## LPS plus IFN-gamma (M1) versus IL-4 plus IL-13 (M2) polarization of human monocyte-derived macrophages (1 to 421 of 843)

Blood monocytes from healthy donors were differentiated into macrophages and polarized in vitro. One group received LPS and interferon-gamma to produce inflammatory M1 cells. The other received interleukin-4 and interleukin-13 to produce anti-inflammatory M2 cells. Proteomes of the two states were compared by label-free mass spectrometry.

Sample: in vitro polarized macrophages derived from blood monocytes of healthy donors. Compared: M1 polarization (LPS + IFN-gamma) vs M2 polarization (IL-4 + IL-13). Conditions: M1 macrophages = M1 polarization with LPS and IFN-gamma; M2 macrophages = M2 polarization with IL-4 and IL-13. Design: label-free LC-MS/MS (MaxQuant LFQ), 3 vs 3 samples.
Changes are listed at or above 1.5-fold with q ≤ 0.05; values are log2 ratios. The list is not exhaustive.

Of 5375 proteins compared, 421 were higher and 422 lower in “M1 macrophages” than in “M2 macrophages”.

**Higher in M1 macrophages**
gene	protein id	description	log2 ratio
IDO1	P14902	Indoleamine 2,3-dioxygenase 1	+11.5
ISG20	Q96AZ6	Interferon-stimulated gene 20 kDa protein	+9.5
GBP5	Q96PP8	Guanylate-binding protein 5	+9.0
GCH1	P30793	GTP cyclohydrolase 1	+7.4
ANKRD22	Q5VYY1	Ankyrin repeat domain-containing protein 22	+7.3
MPO	P05164	Myeloperoxidase	+7.1
IFIT2	P09913	Interferon-induced protein with tetratricopeptide repeats 2	+6.9
CEBPB	P17676	CCAAT/enhancer-binding protein beta	+6.5
SLAMF7	Q9NQ25	SLAM family member 7	+6.5
EPSTI1	Q96J88	Epithelial-stromal interaction protein 1	+6.2
HELZ2	Q9BYK8	3'-5' exoribonuclease HELZ2	+6.0
GBP4	Q96PP9	Guanylate-binding protein 4	+5.9
IFIT3	O14879	Interferon-induced protein with tetratricopeptide repeats 3	+5.7
STEAP4	Q687X5	Metalloreductase STEAP4	+5.3
MEFV	O15553	Pyrin	+5.2
DHX58	Q96C10	ATP-dependent RNA helicase DHX58	+5.1
LAMP3	Q9UQV4	Lysosome-associated membrane glycoprotein 3	+5.0
BTN3A3/BTN3A1/BTN3A2	O00478	Butyrophilin subfamily 3 member A3	+5.0
CD55	P08174	Complement decay-accelerating factor	+4.7
NT5C3A	Q9H0P0	Cytosolic 5'-nucleotidase 3A	+4.7
IFIT1	P09914	Antiviral innate immune response effector IFIT1	+4.6
SP110	Q9HB58	Sp110 nuclear body protein	+4.6
SVIL	O95425	Supervillin	+4.5
CLEC5A	Q9NY25	C-type lectin domain family 5 member A	+4.3
ISG15	P05161	Ubiquitin-like protein ISG15	+4.1
STAT4	Q14765	Signal transducer and activator of transcription 4	+4.1
ELOVL7	A1L3X0	Very long chain fatty acid elongase 7	+4.0
IFIH1	Q9BYX4	Interferon-induced helicase C domain-containing protein 1	+4.0
CD38	P28907	ADP-ribosyl cyclase/cyclic ADP-ribose hydrolase 1	+3.9
GBP1	P32455	Guanylate-binding protein 1	+3.9
MT1E	P04732	Metallothionein-1E	+3.8
MX1	P20591	Interferon-induced GTP-binding protein Mx1	+3.7
TMEM63B	Q5T3F8	Mechanosensitive cation channel TMEM63B	+3.7
DDX60	Q8IY21	Probable ATP-dependent RNA helicase DDX60	+3.7
IFI44L	Q53G44	Interferon-induced protein 44-like	+3.5
JAK3	P52333	Tyrosine-protein kinase JAK3	+3.4
IFITM3/IFITM2	Q01628	Interferon-induced transmembrane protein 3	+3.4
CMPK2	Q5EBM0	UMP-CMP kinase 2, mitochondrial	+3.4
CD80	P33681	T-lymphocyte activation antigen CD80	+3.3
LIMK2	P53671	LIM domain kinase 2	+3.3
MX2	P20592	Interferon-induced GTP-binding protein Mx2	+3.3
LGALS3BP	Q08380	Galectin-3-binding protein	+3.2
CCDC88B	A6NC98	Coiled-coil domain-containing protein 88B	+3.2
IL1RN	P18510	Interleukin-1 receptor antagonist protein	+3.2
PFKFB3	Q16875	6-phosphofructo-2-kinase/fructose-2,6-bisphosphatase 3	+3.2
MT2A	P02795	Metallothionein-2	+3.1
ITGB3	P05106	Integrin beta-3	+3.1
ALAS1	P13196	5-aminolevulinate synthase, non-specific, mitochondrial	+3.1
TRAF1	Q13077	TNF receptor-associated factor 1	+3.1
SAMD9L	Q8IVG5	Sterile alpha motif domain-containing protein 9-like	+3.0
ITPRIP	Q8IWB1	Inositol 1,4,5-trisphosphate receptor-interacting protein	+3.0
NUB1	Q9Y5A7	NEDD8 ultimate buster 1	+3.0
HSD11B1	P28845	11-beta-hydroxysteroid dehydrogenase 1	+2.9
GRAMD1A	Q96CP6	Protein Aster-A	+2.9
AFDN	P55196	Afadin	+2.9
DDX60L	Q5H9U9	Probable ATP-dependent RNA helicase DDX60-like	+2.8
APOBEC3A/APOBEC3B	P31941	DNA dC->dU-editing enzyme APOBEC-3A	+2.8
SLC39A8	Q9C0K1	Metal cation symporter ZIP8	+2.8
CD86	P42081	T-lymphocyte activation antigen CD86	+2.7
ALOX5AP	P20292	Arachidonate 5-lipoxygenase-activating protein	+2.7
BST2	Q10589	Bone marrow stromal antigen 2	+2.6
CD274	Q9NZQ7	Programmed cell death 1 ligand 1	+2.6
MARCKSL1	P49006	MARCKS-related protein	+2.5
VAMP5	O95183	Vesicle-associated membrane protein 5	+2.5
CCPG1	Q9ULG6	Cell cycle progression protein 1	+2.5
APOBEC3G	Q9HC16	DNA dC->dU-editing enzyme APOBEC-3G	+2.5
ENDOD1	O94919	Endonuclease domain-containing 1 protein	+2.5
PLAUR	Q03405	Urokinase plasminogen activator surface receptor	+2.5
VWA8	A3KMH1	von Willebrand factor A domain-containing protein 8	+2.5
GBP2	P32456	Guanylate-binding protein 2	+2.4
SNX10	Q9Y5X0	Sorting nexin-10	+2.4
PML	P29590	Protein PML	+2.4
SEMA4D	Q92854	Semaphorin-4D	+2.4
WARS1	P23381	Tryptophan--tRNA ligase, cytoplasmic	+2.4
FAM177A1	Q8N128	Protein FAM177A1	+2.4
ALOX5	P09917	Polyunsaturated fatty acid 5-lipoxygenase	+2.4
SAMD9	Q5K651	Sterile alpha motif domain-containing protein 9	+2.4
TAP1	Q03518	Antigen peptide transporter 1	+2.4
SLC1A4	P43007	Neutral amino acid transporter A	+2.4
SLFN5	Q08AF3	Schlafen family member 5	+2.3
PROCR	Q9UNN8	Endothelial protein C receptor	+2.3
OAS2	P29728	2'-5'-oligoadenylate synthase 2	+2.3
TOR1B	O14657	Torsin-1B	+2.3
UPP1	Q16831	Uridine phosphorylase 1	+2.3
FAS	P25445	Tumor necrosis factor receptor superfamily member 6	+2.3
PPA1	Q15181	Inorganic pyrophosphatase	+2.3
SIPA1L1	O43166	Signal-induced proliferation-associated 1-like protein 1	+2.3
FBXO6	Q9NRD1	F-box only protein 6	+2.3
PLCD1	P51178	1-phosphatidylinositol 4,5-bisphosphate phosphodiesterase delta-1	+2.3
APOL3	O95236	Apolipoprotein L3	+2.2
SPINT1	O43278	Kunitz-type protease inhibitor 1	+2.2
JUNB	P17275	Transcription factor JunB	+2.2
RIGI	O95786	Antiviral innate immune response receptor RIG-I	+2.2
DENND3	A2RUS2	DENN domain-containing protein 3	+2.2
UXS1	Q8NBZ7	UDP-glucuronic acid decarboxylase 1	+2.2
TRIM5	Q9C035	Tripartite motif-containing protein 5	+2.1
CDK12	Q9NYV4	Cyclin-dependent kinase 12	+2.1
PDLIM7	Q9NR12	PDZ and LIM domain protein 7	+2.0
OAS1	P00973	2'-5'-oligoadenylate synthase 1	+2.0
TRAFD1	O14545	TRAF-type zinc finger domain-containing protein 1	+2.0
FBP1	P09467	Fructose-1,6-bisphosphatase 1	+2.0
NIBAN1	Q9BZQ8	Protein Niban 1	+2.0
PILRA	Q9UKJ1	Paired immunoglobulin-like type 2 receptor alpha	+2.0
RBX1	P62877	E3 ubiquitin-protein ligase RBX1	+1.9
HK2	P52789	Hexokinase-2	+1.9
SLC2A6	Q9UGQ3	Solute carrier family 2, facilitated glucose transporter member 6	+1.9
RTN1	Q16799	Reticulon-1	+1.9
OAS3	Q9Y6K5	2'-5'-oligoadenylate synthase 3	+1.9
STAT1	P42224	Signal transducer and activator of transcription 1-alpha/beta	+1.9
STX11	O75558	Syntaxin-11	+1.9
TAP2	Q03519	Antigen peptide transporter 2	+1.9
ZDHHC20	Q5W0Z9	Palmitoyltransferase ZDHHC20	+1.8
CKAP4	Q07065	Cytoskeleton-associated protein 4	+1.8
MB21D2	Q8IYB1	Nucleotidyltransferase MB21D2	+1.8
NAMPT	P43490	Nicotinamide phosphoribosyltransferase	+1.8
LRRC8D	Q7L1W4	Volume-regulated anion channel subunit LRRC8D	+1.7
PVR	P15151	Poliovirus receptor	+1.7
PDE4DIP	Q5VU43	Myomegalin	+1.7
RIPK2	O43353	Receptor-interacting serine/threonine-protein kinase 2	+1.7
PARP10	Q53GL7	Protein mono-ADP-ribosyltransferase PARP10	+1.7
RAB5IF	Q9BUV8	GEL complex subunit OPTI	+1.7
SPN	P16150	Leukosialin	+1.7
MOV10	Q9HCE1	Helicase MOV-10	+1.7
UBE2L6	O14933	Ubiquitin/ISG15-conjugating enzyme E2 L6	+1.7
EIF2AK2	P19525	Interferon-induced, double-stranded RNA-activated protein kinase	+1.7
TLR2	O60603	Toll-like receptor 2	+1.7
UBE2O	Q9C0C9	(E3-independent) E2 ubiquitin-conjugating enzyme	+1.6
NECTIN2	Q92692	Nectin-2	+1.6
NFKB2	Q00653	Nuclear factor NF-kappa-B p100 subunit	+1.6
SLC25A22	Q9H936	Mitochondrial glutamate carrier 1	+1.6
NDRG1	Q92597	Protein NDRG1	+1.6
CD40	P25942	Tumor necrosis factor receptor superfamily member 5	+1.6
SERPINB1	P30740	Leukocyte elastase inhibitor	+1.6
NMES1	Q9C002	Normal mucosa of esophagus-specific gene 1 protein	+1.6
SRGN	P10124	Serglycin	+1.6
B4GALT5	O43286	Beta-1,4-galactosyltransferase 5	+1.6
IFIT5	Q13325	Interferon-induced protein with tetratricopeptide repeats 5	+1.6
VRK2	Q86Y07	Serine/threonine-protein kinase VRK2	+1.6
TDRD7	Q8NHU6	Tudor domain-containing protein 7	+1.6
REL	Q04864	Proto-oncogene c-Rel	+1.5
PLSCR1	O15162	Phospholipid scramblase 1	+1.5
RASSF4	Q9H2L5	Ras association domain-containing protein 4	+1.5
DAXX	Q9UER7	Death domain-associated protein 6	+1.5
AK4	P27144	Adenylate kinase 4, mitochondrial	+1.5
IRF9	Q00978	Interferon regulatory factor 9	+1.5
TTC39B	Q5VTQ0	Tetratricopeptide repeat protein 39B	+1.5
TRMT6	Q9UJA5	tRNA (adenine(58)-N(1))-methyltransferase non-catalytic subunit TRM6	+1.5
MICAL2	O94851	[F-actin]-monooxygenase MICAL2	+1.5
SLC27A3	Q5K4L6	Long-chain fatty acid transport protein 3	+1.5
KYNU	Q16719	Kynureninase	+1.5
DCUN1D3	Q8IWE4	DCN1-like protein 3	+1.5
AIFM2	Q9BRQ8	Ferroptosis suppressor protein 1	+1.5
CCDC50	Q8IVM0	Coiled-coil domain-containing protein 50	+1.5
APOL2	J3KQL8	Apolipoprotein L2	+1.4
STAT2	P52630	Signal transducer and activator of transcription 2	+1.4
NCF1	P14598	Neutrophil cytosol factor 1	+1.4

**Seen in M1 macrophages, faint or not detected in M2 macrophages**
gene name	accession	protein	replicates detected
IL1B	P01584	Interleukin-1 beta	3/3
RSAD2	Q8WXG1	S-adenosylmethionine-dependent nucleotide dehydratase RSAD2	3/3
TNFAIP6	P98066	Tumor necrosis factor-inducible gene 6 protein	3/3
PTGES	O14684	Prostaglandin E synthase	3/3
USP18	Q9UMW8	Ubl carboxyl-terminal hydrolase 18	3/3
LAD1	O00515	Ladinin-1	3/3
SERPING1	P05155	Plasma protease C1 inhibitor	3/3
CYP27B1	O15528	25-hydroxyvitamin D-1 alpha hydroxylase, mitochondrial	3/3
CA12	O43570	Carbonic anhydrase 12	3/3
GPT	P24298	Alanine aminotransferase 1	3/3
ABCA6	Q8N139	ATP-binding cassette sub-family A member 6	3/3
ANXA3	P12429	Annexin A3	3/3
ISYNA1	Q9NPH2	Inositol-3-phosphate synthase 1	3/3
PTGS2	P35354	Prostaglandin G/H synthase 2	3/3
USP11	P51784	Ubiquitin carboxyl-terminal hydrolase 11	3/3
CLEC4E	Q9ULY5	C-type lectin domain family 4 member E	3/3
MCM5	P33992	DNA replication licensing factor MCM5	3/3
CD82	P27701	CD82 antigen	3/3
IL15RA	Q13261	Interleukin-15 receptor subunit alpha	3/3
HERC6	Q8IVU3	Probable E3 ubiquitin-protein ligase HERC6	3/3
IL2RA	P01589	Interleukin-2 receptor subunit alpha	3/3
ITGB8	P26012	Integrin beta-8	3/3
MYO1B	O43795	Unconventional myosin-Ib	3/3
NHSL3	Q9P206	NHS-like protein 3	3/3
IRF7	Q92985	Interferon regulatory factor 7	3/3
ABTB2	Q8N961	Ankyrin repeat and BTB/POZ domain-containing protein 2	3/3
CLU	P10909	Clusterin	3/3
NEDD1	Q8NHV4	Protein NEDD1	3/3
EXD2	Q9NVH0	Exonuclease 3'-5' domain-containing protein 2	3/3
APOL6	Q9BWW8	Apolipoprotein L6	3/3
KSR1	Q8IVT5	Kinase suppressor of Ras 1	3/3
SLC1A2	P43004	Excitatory amino acid transporter 2	3/3
PLEKHG3	A1L390	Pleckstrin homology domain-containing family G member 3	3/3
HCAR3	P49019	Hydroxycarboxylic acid receptor 3	3/3
KLC2	Q9H0B6	Kinesin light chain 2	3/3
STAP1	Q9ULZ2	Signal-transducing adaptor protein 1	3/3
C1RL	Q9NZP8	Complement C1r subcomponent-like protein	3/3
CCL8	P80075	C-C motif chemokine 8	3/3
IRF1	P10914	Interferon regulatory factor 1	3/3
MCM7	P33993	DNA replication licensing factor MCM7	3/3
CXXC1	Q9P0U4	CXXC-type zinc finger protein 1	3/3
SLC41A3	Q96GZ6	Solute carrier family 41 member 3	3/3
ARL2BP	Q9Y2Y0	ADP-ribosylation factor-like protein 2-binding protein	3/3
CD69	Q07108	Early activation antigen CD69	3/3
CFLAR	O15519	CASP8 and FADD-like apoptosis regulator	3/3
CLDN23	Q96B33	Claudin-23	3/3
SDC4	P31431	Syndecan-4	3/3
ADAMDEC1	O15204	ADAM DEC1	3/3
FAM76B	Q5HYJ3	Protein FAM76B	3/3

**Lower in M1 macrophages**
gene name	protein id	name	log2 ratio
ALOX15	P16050	Polyunsaturated fatty acid lipoxygenase ALOX15	-10.6
STAB1	Q9NY15	Stabilin-1	-10.4
ITSN1	Q15811	Intersectin-1	-6.7
GATM	P50440	Glycine amidinotransferase, mitochondrial	-6.6
TRIM32	Q13049	E3 ubiquitin-protein ligase TRIM32	-6.1
CLEC4A	Q9UMR7	C-type lectin domain family 4 member A	-5.4
SCARB1	Q8WTV0	Scavenger receptor class B member 1	-5.3
MPEG1	Q2M385	Macrophage-expressed gene 1 protein	-5.1
CR1	P17927	Complement receptor type 1	-5.0
TGFBI	Q15582	Transforming growth factor-beta-induced protein ig-h3	-4.7
ERI1	Q8IV48	3'-5' exoribonuclease 1	-4.3
PARP1	P09874	Poly [ADP-ribose] polymerase 1	-4.3
FUCA1	P04066	Tissue alpha-L-fucosidase	-4.1
RAPH1	Q70E73	Ras-associated and pleckstrin homology domains-containing protein 1	-4.0
RAB42	Q8N4Z0	Ras-related protein Rab-42	-4.0
MAOA	P21397	Amine oxidase [flavin-containing] A	-3.9
FABP4	P15090	Fatty acid-binding protein, adipocyte	-3.9
LGMN	Q99538	Legumain	-3.8
UBASH3B	Q8TF42	Ubiquitin-associated and SH3 domain-containing protein B	-3.6
MMP9	P14780	Matrix metalloproteinase-9	-3.4
CD200R1	Q8TD46	Cell surface glycoprotein CD200 receptor 1	-3.4
SHMT1	P34896	Serine hydroxymethyltransferase, cytosolic	-3.3
FGL2	Q14314	Fibroleukin	-3.2
SDF4	Q9BRK5	45 kDa calcium-binding protein	-3.2
MGLL	Q99685	Monoglyceride lipase	-3.2
APPL2	Q8NEU8	DCC-interacting protein 13-beta	-3.1
PLA2G15	Q8NCC3	Lysosomal phospholipase A and acyltransferase	-3.1
GRAMD4	Q6IC98	GRAM domain-containing protein 4	-3.1
QPRT	Q15274	Nicotinate-nucleotide pyrophosphorylase [carboxylating]	-3.1
FOLR2	P14207	Folate receptor beta	-3.1
WDFY2	Q96P53	WD repeat and FYVE domain-containing protein 2	-3.1
ZNF516	Q92618	Zinc finger protein 516	-3.0
NPL	Q9BXD5	N-acetylneuraminate lyase	-3.0
HMOX1	P09601	Heme oxygenase 1	-3.0
CD4	P01730	T-cell surface glycoprotein CD4	-2.9
DMD	P11532	Dystrophin	-2.8
CD36	P16671	Platelet glycoprotein 4	-2.8
ATG4C	Q96DT6	Cysteine protease ATG4C	-2.7
SLC36A1	Q7Z2H8	Proton-coupled amino acid transporter 1	-2.7
EXOC6B	Q9Y2D4	Exocyst complex component 6B	-2.6
PLXNC1	O60486	Plexin-C1	-2.5
SMAD2/SMAD3	Q15796	Mothers against decapentaplegic homolog 2	-2.5
ACP5	P13686	Tartrate-resistant acid phosphatase type 5	-2.5
TUBB3	Q13509	Tubulin beta-3 chain	-2.5
AAMDC	Q9H7C9	Mth938 domain-containing protein	-2.4
LIPA	P38571	Lysosomal acid lipase/cholesteryl ester hydrolase	-2.4
GAS7	O60861	Growth arrest-specific protein 7	-2.4
NTAN1	Q96AB6	Protein N-terminal asparagine amidohydrolase	-2.4
CD180	Q99467	CD180 antigen	-2.4
NDUFA4	O00483	Cytochrome c oxidase subunit NDUFA4	-2.4
PITHD1	Q9GZP4	PITH domain-containing protein 1	-2.3
UBE4B	O95155	Ubiquitin conjugation factor E4 B	-2.3
CD84	Q9UIB8	SLAM family member 5	-2.3
SERPINB2	P05120	Plasminogen activator inhibitor 2	-2.2
LACC1	Q8IV20	Purine nucleoside phosphorylase LACC1	-2.2
SLC46A1	Q96NT5	Proton-coupled folate transporter	-2.2
SLC37A2	Q8TED4	Glucose-6-phosphate exchanger SLC37A2	-2.2
SLAMF8	Q9P0V8	SLAM family member 8	-2.1
SNX29	Q8TEQ0	Sorting nexin-29	-2.1
IQSEC1	Q6DN90	IQ motif and SEC7 domain-containing protein 1	-2.1
ENOSF1	Q7L5Y1	Mitochondrial enolase superfamily member 1	-2.1
CLK1	P49759	Dual specificity protein kinase CLK1	-2.1
SERF2	P84101	Small EDRK-rich factor 2	-2.1
GGA2	Q9UJY4	ADP-ribosylation factor-binding protein GGA2	-2.1
NFXL1	Q6ZNB6	NF-X1-type zinc finger protein NFXL1	-2.0
CPVL	Q9H3G5	Probable serine carboxypeptidase CPVL	-2.0
MILR1	Q7Z6M3	Allergin-1	-2.0
SLC35F6	Q8N357	Solute carrier family 35 member F6	-2.0
RNASET2	O00584	Ribonuclease T2	-2.0
DNMT3A	Q9Y6K1	DNA (cytosine-5)-methyltransferase 3A	-2.0
SGPL1	O95470	Sphingosine-1-phosphate lyase 1	-1.9
BLVRB	P30043	Flavin reductase (NADPH)	-1.9
PRKACB	P22694	cAMP-dependent protein kinase catalytic subunit beta	-1.9
GLMP	Q8WWB7	Glycosylated lysosomal membrane protein	-1.9
SCIN	Q9Y6U3	Scinderin	-1.9
CTSC	P53634	Dipeptidyl peptidase 1	-1.9
ARHGAP26	Q9UNA1	Rho GTPase-activating protein 26	-1.9
RNF167	Q9H6Y7	E3 ubiquitin-protein ligase RNF167	-1.8
SLC4A7	Q9Y6M7	Sodium bicarbonate cotransporter 3	-1.8
C1QC	P02747	Complement C1q subcomponent subunit C	-1.8
SLC26A11	Q86WA9	Sodium-independent sulfate anion transporter	-1.8
BAIAP2	Q9UQB8	BAR/IMD domain-containing adapter protein 2	-1.8
FPR3	P25089	N-formyl peptide receptor 3	-1.8
TRIM47	Q96LD4	E3 ubiquitin-protein ligase TRIM47	-1.8
AMDHD1	Q96NU7	Probable imidazolonepropionase	-1.8
RXRA/RXRG/RXRB	P19793	Retinoic acid receptor RXR-alpha	-1.8
DHRS1	Q96LJ7	Dehydrogenase/reductase SDR family member 1	-1.8
ABI3	Q9P2A4	ABI gene family member 3	-1.8
FERRY3	Q9NQ89	Ferry endosomal RAB5 effector complex subunit 3	-1.8
MBP	P02686	Myelin basic protein	-1.8
RASGRP3	Q8IV61	Ras guanyl-releasing protein 3	-1.8
AMDHD2	Q9Y303	N-acetylglucosamine-6-phosphate deacetylase	-1.7
LRMDA	Q9H2I8	Leucine-rich melanocyte differentiation-associated protein	-1.7
FCGRT	P55899	IgG receptor FcRn large subunit p51	-1.7
VNN2	O95498	Pantetheine hydrolase VNN2	-1.7
MRC1	P22897	Macrophage mannose receptor 1	-1.7
PLXDC2	Q6UX71	Plexin domain-containing protein 2	-1.7
AP2A2	O94973	AP-2 complex subunit alpha-2	-1.7
HEXA	P06865	Beta-hexosaminidase subunit alpha	-1.7
CD109	Q6YHK3	CD109 antigen	-1.7
CST3	P01034	Cystatin-C	-1.7
JAK1	P23458	Tyrosine-protein kinase JAK1	-1.7
CAMK1D	Q8IU85	Calcium/calmodulin-dependent protein kinase type 1D	-1.7
CCDC91	Q7Z6B0	Coiled-coil domain-containing protein 91	-1.7
DDAH2	O95865	Putative hydrolase DDAH2	-1.7
DNASE2	O00115	Deoxyribonuclease-2-alpha	-1.6
CRYL1	Q9Y2S2	Lambda-crystallin homolog	-1.6
ATG9A	Q7Z3C6	Autophagy-related protein 9A	-1.6
PUS7	Q96PZ0	Pseudouridylate synthase 7 homolog	-1.6
TPCN1	Q9ULQ1	Two pore channel protein 1	-1.6
GUSB	P08236	Beta-glucuronidase	-1.6
TTYH3	Q9C0H2	Protein tweety homolog 3	-1.6
PLBD2	Q8NHP8	Putative phospholipase B-like 2	-1.6
LPCAT1	Q8NF37	Lysophosphatidylcholine acyltransferase 1	-1.6
POLD1	P28340	DNA polymerase delta catalytic subunit	-1.6
SLC38A7	Q9NVC3	Sodium-coupled neutral amino acid transporter 7	-1.6
MIPEP	Q99797	Mitochondrial intermediate peptidase	-1.6
EMP3	P54852	Epithelial membrane protein 3	-1.5
CUTA	O60888	Protein CutA	-1.5
GGT5	P36269	Glutathione hydrolase 5 proenzyme	-1.5
CD68	P34810	Macrosialin	-1.5
ELAC2	Q9BQ52	Zinc phosphodiesterase ELAC protein 2	-1.5
ITGB5	P18084	Integrin beta-5	-1.5
SGTB	Q96EQ0	Small glutamine-rich tetratricopeptide repeat-containing protein beta	-1.5
NAIP	Q13075	Baculoviral IAP repeat-containing protein 1	-1.5
PLXNA1	Q9UIW2	Plexin-A1	-1.5
SUMF2	Q8NBJ7	Inactive C-alpha-formylglycine-generating enzyme 2	-1.5
SULT1A4/SULT1A3	P0DMN0	Sulfotransferase 1A4	-1.5
C1QB	P02746	Complement C1q subcomponent subunit B	-1.5
SMS	P52788	Spermine synthase	-1.5
LRP1	Q07954	Prolow-density lipoprotein receptor-related protein 1	-1.4
MPP1	Q00013	55 kDa erythrocyte membrane protein	-1.4
DECR2	Q9NUI1	Peroxisomal 2,4-dienoyl-CoA reductase [(3E)-enoyl-CoA-producing]	-1.4
SERINC1	Q9NRX5	Serine incorporator 1	-1.4
HEBP1	Q9NRV9	Heme-binding protein 1	-1.4
NLN	Q9BYT8	Neurolysin, mitochondrial	-1.4
CTSZ	Q9UBR2	Cathepsin Z	-1.4
AHCY	P23526	Adenosylhomocysteinase	-1.4
UAP1L1	Q3KQV9	UDP-N-acetylhexosamine pyrophosphorylase-like protein 1	-1.4
TMA7B/TMA7	A0A024R1R8	Translation machinery-associated protein 7B	-1.4
HEXB	P07686	Beta-hexosaminidase subunit beta	-1.4
ABHD12	Q8N2K0	Lysophosphatidylserine lipase ABHD12	-1.4
PSMB5	P28074	Proteasome subunit beta type-5	-1.4
ARHGAP35	Q9NRY4	Rho GTPase-activating protein 35	-1.4
RGL1	Q9NZL6	Ral guanine nucleotide dissociation stimulator-like 1	-1.4
WDFY3	Q8IZQ1	WD repeat and FYVE domain-containing protein 3	-1.4
MAPRE2	Q15555	Microtubule-associated protein RP/EB family member 2	-1.4
PDCL	Q13371	Phosducin-like protein	-1.4
DAB2	P98082	Disabled homolog 2	-1.4
CTSA	P10619	Lysosomal protective protein	-1.4
GNPDA1	P46926	Glucosamine-6-phosphate deaminase 1	-1.4
PFKFB2	O60825	6-phosphofructo-2-kinase/fructose-2,6-bisphosphatase 2	-1.4
C19orf53	Q9UNZ5	Leydig cell tumor 10 kDa protein homolog	-1.4
PIN4	Q9Y237	Peptidyl-prolyl cis-trans isomerase NIMA-interacting 4	-1.4
ACE	P12821	Angiotensin-converting enzyme	-1.4

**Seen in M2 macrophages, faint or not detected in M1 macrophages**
gene name	accession	protein name	replicates detected
CLEC10A	Q8IUN9	C-type lectin domain family 10 member A	3/3
RNASE1	P07998	Ribonuclease pancreatic	3/3
PTGFRN	Q9P2B2	Prostaglandin F2 receptor negative regulator	3/3
RAB3IL1	Q8TBN0	Guanine nucleotide exchange factor for Rab-3A	3/3
TREM2	Q9NZC2	Triggering receptor expressed on myeloid cells 2	3/3
SLC7A8	Q9UHI5	Large neutral amino acids transporter small subunit 2	3/3
TLR7	Q9NYK1	Toll-like receptor 7	3/3
CSF1R	P07333	Macrophage colony-stimulating factor 1 receptor	3/3
SPINT2	O43291	Kunitz-type protease inhibitor 2	3/3
RNF220	Q5VTB9	E3 ubiquitin-protein ligase RNF220	3/3
KCNJ5	P48544	G protein-activated inward rectifier potassium channel 4	3/3
STAU2	Q9NUL3	Double-stranded RNA-binding protein Staufen homolog 2	3/3
TMEM26	Q6ZUK4	Transmembrane protein 26	3/3
LY96	Q9Y6Y9	Lymphocyte antigen 96	3/3
HOMER2	Q9NSB8	Homer protein homolog 2	3/3
AARSD1	Q9BTE6	Alanyl-tRNA editing protein Aarsd1	3/3
ZC3H12D	A2A288	Probable ribonuclease ZC3H12D	3/3
CHST13	Q8NET6	Carbohydrate sulfotransferase 13	3/3
C11orf98	E9PRG8	Uncharacterized protein C11orf98	3/3
XXYLT1	Q8NBI6	Xyloside xylosyltransferase 1	3/3
RASA3	Q14644	Ras GTPase-activating protein 3	3/3
THBD	P07204	Thrombomodulin	3/3
Mgu	P10746	Uroporphyrinogen-III synthase	3/3
MGAT5	Q09328	Alpha-1,6-mannosylglycoprotein 6-beta-N-acetylglucosaminyltransferase A	3/3
ITGA4	P13612	Integrin alpha-4	3/3
CRYBB1	P53674	Beta-crystallin B1	3/3
ABL1	P00519	Tyrosine-protein kinase ABL1	3/3
CLCN6	P51797	H(+)/Cl(-) exchange transporter 6	3/3
NMRK1	Q9NWW6	Nicotinamide riboside kinase 1	3/3
MED20	Q9H944	Mediator of RNA polymerase II transcription subunit 20	3/3
QPCT	Q16769	Glutaminyl-peptide cyclotransferase	3/3
HRH1	P35367	Histamine H1 receptor	3/3
RPS6KA4	O75676	Ribosomal protein S6 kinase alpha-4	3/3
PLEKHB2	Q96CS7	Pleckstrin homology domain-containing family B member 2	3/3
PRORP	O15091	Mitochondrial ribonuclease P catalytic subunit	3/3
APBA1	Q02410	Amyloid-beta A4 precursor protein-binding family A member 1	3/3
MERTK/AXL	Q12866	Tyrosine-protein kinase Mer	3/3
CHDH	Q8NE62	Choline dehydrogenase, mitochondrial	3/3
BCL7B	Q9BQE9	B-cell CLL/lymphoma 7 protein family member B	3/3
FLI1	Q01543	Friend leukemia integration 1 transcription factor	3/3
ADAM15	Q13444	Disintegrin and metalloproteinase domain-containing protein 15	3/3
ZC3HAV1L	Q96H79	Zinc finger CCCH-type antiviral protein 1-like	3/3
ECD	O95905	Protein ecdysoneless homolog	3/3
ZNF346	Q9UL40	Zinc finger protein 346	3/3
POMK	Q9H5K3	Protein O-mannose kinase	3/3
SLC6A6	P31641	Sodium- and chloride-dependent taurine transporter	3/3
PPIL2	Q13356	RING-type E3 ubiquitin-protein ligase PPIL2	3/3
RNF166	Q96A37	E3 ubiquitin-protein ligase RNF166	3/3
RHOQ	P17081	Rho-related GTP-binding protein RhoQ	3/3
POLR1F	Q3B726	DNA-directed RNA polymerase I subunit RPA43	3/3
KIAA1217	Q5T5P2	Sickle tail protein homolog	3/3
PRKAB2	O43741	5'-AMP-activated protein kinase subunit beta-2	3/3
LMF1	Q96S06	Lipase maturation factor 1	3/3
RDH10	Q8IZV5	Retinol dehydrogenase 10	3/3
SMPDL3A	Q92484	Cyclic GMP-AMP phosphodiesterase SMPDL3A	3/3
HAGHL	Q6PII5	Hydroxyacylglutathione hydrolase-like protein	3/3
XPNPEP3	Q9NQH7	Xaa-Pro aminopeptidase 3	3/3
PHLDB3	Q6NSJ2	Pleckstrin homology-like domain family B member 3	3/3
HELZ	P42694	Probable helicase with zinc finger domain	3/3
NCR3LG1	Q68D85	Natural cytotoxicity triggering receptor 3 ligand 1	3/3
PPP1R14A	Q96A00	Protein phosphatase 1 regulatory subunit 14A	3/3

M1 cells gain interferon-stimulated proteins such as IDO1, GBP4, GBP5, the IFIT family, ISG15 and IRF1, along with IL-1 beta. M2 cells instead carry ALOX15, stabilin-1, CD200R1, CLEC10A and FABP4, which are typical of IL-4 signalling. Both stimuli differ between the groups, so each difference reflects the combined contrast of the two polarizing conditions rather than any single cytokine.